**fen1 Flap endonuclease 1 in Danio rerio [Q6TNU4]**

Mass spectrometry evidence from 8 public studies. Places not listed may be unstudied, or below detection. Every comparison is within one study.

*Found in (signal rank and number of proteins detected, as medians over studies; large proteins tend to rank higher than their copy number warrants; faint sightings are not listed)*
• endothelial cells — rank 830 of 2000 (1 study)
• sperm — rank 1500 of 4700 (1 study)
• embryo — rank 1900 of 5700 (2 studies, 1800 to 2000)
• PAC2 cells — rank 2600 of 6400 (1 study)
• larval trunk — rank 3200 of 5700 (1 study)
• atrium — rank 3300 of 5300 (1 study)
• larva — rank 4100 of 6000 (1 study)

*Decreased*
• day 14 (stationary phase) vs day 8 (exponential phase), in zebrafish PAC2 embryonic cell line cultured cells: 1.9× (n=4)
• day 28 (late stationary phase) vs day 4 (early exponential phase), in zebrafish PAC2 embryonic cell line cultured cells: 2.8× (n=3)
• day 18 (early stationary phase) vs day 7 (mid-exponential phase), in zebrafish PAC2 embryonic cell line cultured cells: 2.8× (n=3)